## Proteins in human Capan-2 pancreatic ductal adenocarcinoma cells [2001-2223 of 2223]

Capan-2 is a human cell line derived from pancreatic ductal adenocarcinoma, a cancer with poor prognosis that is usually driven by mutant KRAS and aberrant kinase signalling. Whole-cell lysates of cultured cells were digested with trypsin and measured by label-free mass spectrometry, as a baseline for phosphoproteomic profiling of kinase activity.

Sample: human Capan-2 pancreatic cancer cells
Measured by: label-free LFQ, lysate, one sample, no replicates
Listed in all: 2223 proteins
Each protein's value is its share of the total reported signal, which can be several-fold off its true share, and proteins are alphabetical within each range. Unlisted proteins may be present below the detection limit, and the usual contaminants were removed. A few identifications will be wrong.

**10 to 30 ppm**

| gene | protein name |
| --- | --- |
| ABCC1 | Multidrug resistance-associated protein 1 |
| ACACA/ACACB | Acetyl-CoA carboxylase 1 |
| AFG2A | ATPase family gene 2 protein homolog A |
| AGK | Acylglycerol kinase, mitochondrial |
| ALDH16A1 | Aldehyde dehydrogenase family 16 member A1 |
| ALDH1B1 | Aldehyde dehydrogenase X, mitochondrial |
| AP3M1 | AP-3 complex subunit mu-1 |
| ATAD1 | Outer mitochondrial transmembrane helix translocase |
| B4GALT1 | Beta-1,4-galactosyltransferase 1 |
| BABAM1 | BRISC and BRCA1-A complex member 1 |
| BABAM2 | BRISC and BRCA1-A complex member 2 |
| BCAT1 | Branched-chain-amino-acid aminotransferase, cytosolic |
| BCKDHA | 2-oxoisovalerate dehydrogenase subunit alpha, mitochondrial |
| C12orf57 | Protein C10 |
| CD2BP2 | CD2 antigen cytoplasmic tail-binding protein 2 |
| CDC73 | Parafibromin |
| CDCP1 | CUB domain-containing protein 1 |
| CDK5 | Cyclin-dependent kinase 5 |
| CDK5RAP3 | CDK5 regulatory subunit-associated protein 3 |
| CEP55 | Centrosomal protein of 55 kDa |
| CHAMP1 | Chromosome alignment-maintaining phosphoprotein 1 |
| CIB1 | Calcium and integrin-binding protein 1 |
| CISD1 | CDGSH iron-sulfur domain-containing protein 1 |
| CKAP5 | Cytoskeleton-associated protein 5 |
| CLPX | ATP-dependent clpX-like chaperone, mitochondrial |
| COL6A1 | Collagen alpha-1(VI) chain |
| CRELD2 | Protein disulfide isomerase CRELD2 |
| CSTF3 | Cleavage stimulation factor subunit 3 |
| CTNNBL1 | Beta-catenin-like protein 1 |
| CUL1 | Cullin-1 |
| CUL2 | Cullin-2 |
| DCTN5 | Dynactin subunit 5 |
| DCXR | L-xylulose reductase |
| DERA | Deoxyribose-phosphate aldolase |
| DHCR24 | Delta(24)-sterol reductase |
| DNAJB6/DNAJB8 | DnaJ homolog subfamily B member 6 |
| DR1 | Protein Dr1 |
| EHD2 | EH domain-containing protein 2 |
| EIF2B2 | Translation initiation factor eIF2B subunit beta |
| EMD | Emerin |
| ENY2 | Transcription and mRNA export factor ENY2 |
| ERGIC2 | Endoplasmic reticulum-Golgi intermediate compartment protein 2 |
| ERI3 | ERI1 exoribonuclease 3 |
| EXOSC6 | Exosome complex component MTR3 |
| FAM114A2 | Protein FAM114A2 |
| FMR1 | Fragile X messenger ribonucleoprotein 1 |
| FTO | Alpha-ketoglutarate-dependent dioxygenase FTO |
| GAK | Cyclin-G-associated kinase |
| GATD1 | Glutamine amidotransferase-like class 1 domain-containing protein 1 |
| GCA | Grancalcin |
| GIGYF2 | GRB10-interacting GYF protein 2 |
| GINS3 | DNA replication complex GINS protein PSF3 |
| GLYR1 | Cytokine-like nuclear factor N-PAC |
| GSKIP | GSK3B-interacting protein |
| HIBCH | 3-hydroxyisobutyryl-CoA hydrolase, mitochondrial |
| HK2/HK3 | Hexokinase-2 |
| HSPA14 | Heat shock 70 kDa protein 14 |
| IK | Protein Red |
| ISOC2 | Isochorismatase domain-containing protein 2 |
| IWS1 | Protein IWS1 homolog |
| KCMF1 | E3 ubiquitin-protein ligase KCMF1 |
| KIF13B | Kinesin-like protein KIF13B |
| LAMB1 | Laminin subunit beta-1 |
| LIPA | Lysosomal acid lipase/cholesteryl ester hydrolase |
| MAP4K4/MINK1 | Mitogen-activated protein kinase kinase kinase kinase 4 |
| MICOS10 | MICOS complex subunit MIC10 |
| MRPL40 | Large ribosomal subunit protein mL40 |
| MRPL47 | Large ribosomal subunit protein uL29m |
| MRPS17 | Small ribosomal subunit protein uS17m |
| MRPS18B | Small ribosomal subunit protein mS40 |
| MRPS27 | Small ribosomal subunit protein mS27 |
| MRPS34 | Small ribosomal subunit protein mS34 |
| MRPS35 | Small ribosomal subunit protein mS35 |
| MUC16 | Mucin-16 |
| MYCBP | c-Myc-binding protein |
| MYH10/CCDC170 | Myosin-10 |
| MYO1D | Unconventional myosin-Id |
| NCK1/NCK2 | SH2/SH3 adapter protein NCK1 |
| NCOA5 | Nuclear receptor coactivator 5 |
| NDUFA12 | NADH dehydrogenase [ubiquinone] 1 alpha subcomplex subunit 12 |
| NDUFA2 | NADH dehydrogenase [ubiquinone] 1 alpha subcomplex subunit 2 |
| NDUFAF2 | NADH dehydrogenase [ubiquinone] 1 alpha subcomplex assembly factor 2 |
| NECAP2 | Adaptin ear-binding coat-associated protein 2 |
| NELFB | Negative elongation factor B |
| NFU1 | NFU1 iron-sulfur cluster scaffold homolog, mitochondrial |
| NMD3 | 60S ribosomal export protein NMD3 |
| NME3 | Nucleoside diphosphate kinase 3 |
| NPTN | Neuroplastin |
| NUBP1/ADGB | Cytosolic Fe-S cluster assembly factor NUBP1 |
| NUDT2 | Bis(5'-nucleosyl)-tetraphosphatase [asymmetrical] |
| PARN | Poly(A)-specific ribonuclease PARN |
| PDZD11 | PDZ domain-containing protein 11 |
| PIN1/PIN1P1 | Peptidyl-prolyl cis-trans isomerase NIMA-interacting 1 |
| POLDIP2 | Polymerase delta-interacting protein 2 |
| POLE3 | DNA polymerase epsilon subunit 3 |
| PON2 | Serum paraoxonase/arylesterase 2 |
| PPP1R2/PPP1R2B | Protein phosphatase inhibitor 2 |
| PPP1R8 | Nuclear inhibitor of protein phosphatase 1 |
| PPP2R1B | Serine/threonine-protein phosphatase 2A 65 kDa regulatory subunit A beta isoform |
| PRP4K | Serine/threonine-protein kinase PRP4 homolog |
| PTER | N-acetyltaurine hydrolase |
| PTK2 | Focal adhesion kinase 1 |
| PWP2 | Periodic tryptophan protein 2 homolog |
| RAB25 | Ras-related protein Rab-25 |
| RABGGTA | Geranylgeranyl transferase type-2 subunit alpha |
| RACGAP1 | Rac GTPase-activating protein 1 |
| RANBP3 | Ran-binding protein 3 |
| RBM27 | RNA-binding protein 27 |
| RCOR1/RCOR3 | REST corepressor 1 |
| RFC3 | Replication factor C subunit 3 |
| RNF2 | E3 ubiquitin-protein ligase RING2 |
| RPAP3 | RNA polymerase II-associated protein 3 |
| RRM2 | Ribonucleoside-diphosphate reductase subunit M2 |
| RRP12 | RRP12-like protein |
| RSF1 | Remodeling and spacing factor 1 |
| SAFB2 | Scaffold attachment factor B2 |
| SCRIB | Protein scribble homolog |
| SCRN2 | Secernin-2 |
| SIN3A | Paired amphipathic helix protein Sin3a |
| SLC35B2 | Adenosine 3'-phospho 5'-phosphosulfate transporter 1 |
| SLC44A1 | Choline transporter-like protein 1 |
| SRA1 | Steroid receptor RNA activator 1 |
| SRC | Proto-oncogene tyrosine-protein kinase Src |
| STAT6 | Signal transducer and activator of transcription 6 |
| STK4 | Serine/threonine-protein kinase 4 |
| STRN | Striatin |
| STX12 | Syntaxin-12 |
| SUPT5H | Transcription elongation factor SPT5 |
| SYNJ2BP | Synaptojanin-2-binding protein |
| TBL3 | Transducin beta-like protein 3 |
| THG1L | Probable tRNA(His) guanylyltransferase |
| TK1 | Thymidine kinase, cytosolic |
| TRAPPC6B | Trafficking protein particle complex subunit 6B |
| TRIP10 | Cdc42-interacting protein 4 |
| TSPAN15 | Tetraspanin-15 |
| TST | Thiosulfate sulfurtransferase |
| TUBB3 | Tubulin beta-3 chain |
| UAP1 | UDP-N-acetylhexosamine pyrophosphorylase |
| UBLCP1 | Ubiquitin-like domain-containing CTD phosphatase 1 |
| UQCC2 | Ubiquinol-cytochrome c reductase complex assembly factor 2 |
| USP15 | Ubiquitin carboxyl-terminal hydrolase 15 |
| VAC14 | Protein VAC14 homolog |
| VPS26B | Vacuolar protein sorting-associated protein 26B |
| VPS28 | Vacuolar protein sorting-associated protein 28 homolog |
| VTI1B | Vesicle transport through interaction with t-SNAREs homolog 1B |
| XPO4 | Exportin-4 |
| YKT6 | Synaptobrevin homolog YKT6 |
| YLPM1 | YLP motif-containing protein 1 |

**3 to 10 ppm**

| symbol | description |
| --- | --- |
| ABRAXAS2 | BRISC complex subunit Abraxas 2 |
| AGA | N(4)-(beta-N-acetylglucosaminyl)-L-asparaginase |
| APOBEC3G/APOBEC3F | DNA dC->dU-editing enzyme APOBEC-3G |
| ARK2N | Protein ARK2N |
| ATRX | Transcriptional regulator ATRX |
| AVL9 | Late secretory pathway protein AVL9 homolog |
| BAG5 | BAG family molecular chaperone regulator 5 |
| BCL10 | B-cell lymphoma/leukemia 10 |
| CADM1 | Cell adhesion molecule 1 |
| CASP4/CASP12/CASP5 | Caspase-4 |
| CASP7 | Caspase-7 |
| CD40 | Tumor necrosis factor receptor superfamily member 5 |
| CDKN2A/CDKN2B | Cyclin-dependent kinase inhibitor 2A |
| CDKN2AIP | CDKN2A-interacting protein |
| CERT1 | Ceramide transfer protein |
| CKAP4 | Cytoskeleton-associated protein 4 |
| CLIP2 | CAP-Gly domain-containing linker protein 2 |
| COG2 | Conserved oligomeric Golgi complex subunit 2 |
| COG7 | Conserved oligomeric Golgi complex subunit 7 |
| DDX24 | ATP-dependent RNA helicase DDX24 |
| DPP7 | Dipeptidyl peptidase 2 |
| DSC2/DSC3 | Desmocollin-2 |
| EFL1 | Elongation factor-like GTPase 1 |
| ELMO3 | Engulfment and cell motility protein 3 |
| ELP3 | Elongator complex protein 3 |
| ETV6 | Transcription factor ETV6 |
| EXOC5 | Exocyst complex component 5 |
| FANCI | Fanconi anemia group I protein |
| FBLN1 | Fibulin-1 |
| GATM | Glycine amidinotransferase, mitochondrial |
| GEMIN5 | Gem-associated protein 5 |
| GGPS1 | Geranylgeranyl pyrophosphate synthase |
| GNAQ | Guanine nucleotide-binding protein G(q) subunit alpha |
| HDHD2 | Haloacid dehalogenase-like hydrolase domain-containing protein 2 |
| HEATR3 | HEAT repeat-containing protein 3 |
| IFI30 | Gamma-interferon-inducible lysosomal thiol reductase |
| LANCL2 | LanC-like protein 2 |
| MAP2K3/MAP2K6 | Dual specificity mitogen-activated protein kinase kinase 3 |
| MEIS1/MEIS2 | Homeobox protein Meis1 |
| METTL3 | N(6)-adenosine-methyltransferase catalytic subunit METTL3 |
| MRPL21 | Large ribosomal subunit protein bL21m |
| MRPL22 | Large ribosomal subunit protein uL22m |
| MTOR | Serine/threonine-protein kinase mTOR |
| MYBBP1A | Myb-binding protein 1A |
| PES1 | Pescadillo homolog |
| PEX14 | Peroxisomal membrane protein PEX14 |
| PFAS | Phosphoribosylformylglycinamidine synthase |
| PHC2/PHC3 | Polyhomeotic-like protein 2 |
| PKN1 | Serine/threonine-protein kinase N1 |
| PLCB3 | 1-phosphatidylinositol 4,5-bisphosphate phosphodiesterase beta-3 |
| POLA2 | DNA polymerase alpha subunit B |
| PPID | Peptidyl-prolyl cis-trans isomerase D |
| RB1 | Retinoblastoma-associated protein |
| RBM33 | RNA-binding protein 33 |
| RICTOR | Rapamycin-insensitive companion of mTOR |
| RPRD2 | Regulation of nuclear pre-mRNA domain-containing protein 2 |
| RTCA | RNA 3'-terminal phosphate cyclase |
| SIGIRR | Single Ig IL-1-related receptor |
| SLC12A2 | Solute carrier family 12 member 2 |
| SNTB2 | Beta-2-syntrophin |
| TBCD | Tubulin-specific chaperone D |
| TCEAL4 | Transcription elongation factor A protein-like 4 |
| TIMM10B | Mitochondrial import inner membrane translocase subunit Tim10 B |
| TOP2B | DNA topoisomerase 2-beta |
| TPBG | Trophoblast glycoprotein |
| TPRKB | EKC/KEOPS complex subunit TPRKB |
| TRMT1L | tRNA (guanine(27)-N(2))-dimethyltransferase |
| TRNT1 | CCA tRNA nucleotidyltransferase 1, mitochondrial |
| TXNDC9 | Thioredoxin domain-containing protein 9 |
| UTP14A/UTP14C | U3 small nucleolar RNA-associated protein 14 homolog A |
| VCPIP1 | Deubiquitinating protein VCPIP1 |
| VWA5A | von Willebrand factor A domain-containing protein 5A |
| ZC3HC1 | Zinc finger C3HC-type protein 1 |

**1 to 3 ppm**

| gene name | description |
| --- | --- |
| INPPL1 | Phosphatidylinositol 3,4,5-trisphosphate 5-phosphatase 2 |
| VPS51 | Vacuolar protein sorting-associated protein 51 homolog |